Mycobacterium tuberculosis Conserved protein (Rv2406c) [P71737]

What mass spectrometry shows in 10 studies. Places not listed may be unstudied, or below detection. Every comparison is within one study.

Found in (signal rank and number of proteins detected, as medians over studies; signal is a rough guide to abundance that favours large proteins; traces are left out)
  cultured cells | rank 660 of 2100 (10 studies, middle half 570 to 990)

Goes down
  zinc-limited vs zinc-replete medium — Mycobacterium tuberculosis H37Rv cultures in Sauton's medium — quantified only in Zn replete (n=3)
  corramycin (0.125x MIC, 5 d) vs DMSO — Mycobacterium tuberculosis H37Ra cells grown in 7H9 medium with OADC — 3.2× (n=4)